## Danio rerio psmd2 – 26S proteasome non-ATPase regulatory subunit 2

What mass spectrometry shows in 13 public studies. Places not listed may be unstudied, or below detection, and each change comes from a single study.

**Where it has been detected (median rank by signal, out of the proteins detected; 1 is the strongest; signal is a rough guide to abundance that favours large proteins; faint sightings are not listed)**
  sperm	rank 100 of 4700 (1 study)
  testis	rank 210 of 1100 (1 study)
  PAC2 cells	rank 740 of 6400 (1 study)
  atrium	rank 830 of 5300 (1 study)
  ventricle	rank 810 of 5000 (1 study)
  gastrointestinal tract	rank 480 of 1700 (1 study)
  liver	rank 1000 of 5200 (1 study)
  larva	rank 940 of 3700 (2 studies, 710 to 1200)
  larval trunk	rank 1300 of 5700 (1 study)
  telencephalon	rank 460 of 700 (1 study)
  tectum and habenula	rank 490 of 720 (1 study)
  eye	rank 1200 of 2700 (1 study)
  embryo	rank 970 of 1500 (1 study)

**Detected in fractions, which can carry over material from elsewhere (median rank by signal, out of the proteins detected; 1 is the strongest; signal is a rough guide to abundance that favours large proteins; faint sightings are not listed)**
  lens, cortex	rank 380 of 1600 (1 study)
  lens, nucleus	rank 440 of 1500 (1 study)

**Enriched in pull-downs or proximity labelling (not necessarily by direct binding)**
  BONCAT (DBCO-agarose click) pull-downs from whole zebrafish larvae; AHA-labeled (4 mM, 48 h) vs unlabeled control: 5.9× (n=3)